**HOS59 Homeobox protein knotted-1-like 11 in Oryza sativa**

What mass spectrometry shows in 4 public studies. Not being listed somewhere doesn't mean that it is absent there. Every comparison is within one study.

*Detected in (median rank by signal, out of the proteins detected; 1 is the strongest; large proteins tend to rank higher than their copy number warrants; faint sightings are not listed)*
  leaf | rank 680 of 4500 (4 studies, 530 to 4200)
  leaf (Oryza sativa with Magnaporthe oryzae) | rank 870 of 2300 (1 study)

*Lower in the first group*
  leaves of two-week-old hydroponically grown rice plants; 150 mM NaCl (12 h) vs untreated: 2.9x (n=3)